## GIP4 (GLC7-interacting protein 4) in Saccharomyces cerevisiae [P39732]

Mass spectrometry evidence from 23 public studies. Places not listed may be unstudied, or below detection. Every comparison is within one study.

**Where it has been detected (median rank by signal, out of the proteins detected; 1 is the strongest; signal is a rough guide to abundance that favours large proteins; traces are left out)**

- cultured cells — #2000 of 3800 (11 studies, middle half 1600 to 2100)

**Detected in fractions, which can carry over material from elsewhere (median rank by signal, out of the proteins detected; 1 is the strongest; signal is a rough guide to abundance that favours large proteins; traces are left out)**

- cultured cells, chromatin — #740 of 4300 (2 studies, 500 to 970)

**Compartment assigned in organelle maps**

- cytosol — yeast cells

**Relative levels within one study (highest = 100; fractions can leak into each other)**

- fractions of cultured cells: crude membranes 100, ER membranes, Rtn1 immunoisolation 86, carbonate-washed membranes 53, whole 50
- fractions of cultured cells: 100 kDa filter retentate 100, 50 kDa filter retentate 4, 30 kDa filter retentate 2

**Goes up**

- wild-type Saccharomyces cerevisiae cells grown in SCD medium | tunicamycin (4 h) vs untreated | 1.8-fold (n=4)
- wild-type Saccharomyces cerevisiae cells grown in SCD medium | tunicamycin (4 h) vs untreated, in rpn4 deletion cells | 1.8-fold (n=4)
- diploid SK1 budding yeast cells | 10 h vs 0 h in sporulation medium | 1.7-fold (n=3)

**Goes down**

- chromatin fraction of alpha-factor G1-arrested Saccharomyces cerevisiae cells | Zeocin vs untreated, in wild-type cells | 1.5-fold (n=3)

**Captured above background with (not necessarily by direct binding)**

- Xrn1-TAP affinity purifications from Saccharomyces cerevisiae (BY4741 background) vs total cell extracts of Saccharomyces cerevisiae Xrn1-TAP strain (BY4741 background) | Xrn1-TAP eluate vs total cell extract, post-diauxic shift | quantified only in Xrn1-TAP eluate (n=3)

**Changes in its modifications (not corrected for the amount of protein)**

- S462 phosphorylation (P39732): Saccharomyces cerevisiae wild-type cells grown in synthetic dextrose complete medium | nitrogen starvation vs exponential growth, wild type | 1.7-fold higher (n=6)
- S495 phosphorylation (P39732): Saccharomyces cerevisiae cells grown in SD medium | 8 days of starvation vs exponential growth, both untreated | 1.7-fold higher (n=3)
- S495 phosphorylation (P39732): Saccharomyces cerevisiae cells grown in SD medium | heat shock vs exponential growth, both untreated | 2.6-fold lower (n=3)
- S497 phosphorylation (P39732): Saccharomyces cerevisiae cells grown in synthetic dextrose complete medium | rapamycin for 1 h vs untreated, in npr1 deletion cells | 1.6-fold lower (n=3)
- S497 phosphorylation (P39732): Saccharomyces cerevisiae BY4741 cells | starvation vs exponential growth | 2.2-fold higher (n=2)
- S499 phosphorylation (P39732): Saccharomyces cerevisiae cells grown in SD medium | 8 days of starvation vs exponential growth, both untreated | 3.7-fold higher (n=3)
- S501 phosphorylation (P39732): Saccharomyces cerevisiae cells grown in synthetic dextrose complete medium | rapamycin for 1 h vs untreated, in npr1 deletion cells | 1.6-fold lower (n=3)
- S520 phosphorylation (P39732): W303 Saccharomyces cerevisiae cells synchronized in G1 with alpha factor and released | nocodazole mitotic arrest (90 min) vs early S-phase (30 min) after release from G1 | 2.1-fold higher (n=3)
- S536 phosphorylation (P39732): Saccharomyces cerevisiae cells grown in SD medium | 8 days of starvation vs exponential growth, both untreated | 4.3-fold lower (n=3)
- S570 phosphorylation (P39732): Saccharomyces cerevisiae cells grown in SD medium | 8 days of starvation vs exponential growth, both untreated | 2.1-fold lower (n=3)
- S570 phosphorylation (P39732): Saccharomyces cerevisiae cells grown in SD medium | heat shock vs exponential growth, both untreated | 2.2-fold lower (n=3)
- S573 phosphorylation (P39732): Saccharomyces cerevisiae cells grown in synthetic dextrose complete medium | rapamycin for 1 h vs untreated, in npr1 deletion cells | 1.6-fold higher (n=3)
- S601 phosphorylation (P39732): Saccharomyces cerevisiae BY4741 cells | starvation vs exponential growth | 4.5-fold higher (n=2)
- T597 phosphorylation (P39732): Saccharomyces cerevisiae cells grown in SD medium | 8 days of starvation vs exponential growth, both untreated | quantified only in day 8 untreated (n=3)